# TG 18:2_18:3_20:1

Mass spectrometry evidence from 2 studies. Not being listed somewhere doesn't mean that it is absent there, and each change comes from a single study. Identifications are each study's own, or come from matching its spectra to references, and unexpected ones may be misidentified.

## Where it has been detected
blood plasma (Homo sapiens) | 1 study
lung (Mus musculus) | 1 study
lung (Mus musculus with Mycobacterium tuberculosis) | 1 study

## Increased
diabetic kidney disease vs healthy control [blood plasma of adult human donors]: 1.7-fold (n=15)

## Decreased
12 weeks after Mycobacterium tuberculosis infection vs uninfected [lung of adult female BALB/c mice]: 1.6-fold (n=5)